5,6-DiHETE

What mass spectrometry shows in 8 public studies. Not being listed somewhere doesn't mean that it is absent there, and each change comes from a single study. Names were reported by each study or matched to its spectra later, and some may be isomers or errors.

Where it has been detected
* blood serum (Mus musculus); 3 studies
* feces (Homo sapiens); 2 studies
* feces (microbial community with Homo sapiens); 2 studies
* blood plasma (Mus musculus); 1 study
* colon (Rattus norvegicus); 1 study

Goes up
* vegan diet vs omnivore diet, in stool of healthy adult volunteers: 5.9x (n=8)

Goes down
* EPA-FFA vs control diet, in tumor-adjacent normal colon of male F344 Pirc rats: 3.7x (n=7)